== 5570313 – Eukaryotic translation initiation factor 2A, Aedes aegypti [A0A1S4FJ71] ==

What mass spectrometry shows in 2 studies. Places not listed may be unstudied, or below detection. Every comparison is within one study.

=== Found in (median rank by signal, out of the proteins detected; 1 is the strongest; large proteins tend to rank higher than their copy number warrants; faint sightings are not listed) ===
* testis (Aedes aegypti with Wolbachia pipientis) | rank 1100 of 2400 (1 study)

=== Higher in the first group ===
* 10 mM hemin for 24 h vs untreated — whole fourth-instar larvae of Aedes aegypti Rockefeller strain — quantified only in Larvae hemin (n=3)

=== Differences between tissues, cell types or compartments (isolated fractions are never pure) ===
* early embryo vs testis — Aedes aegypti — quantified only in testis (n=3)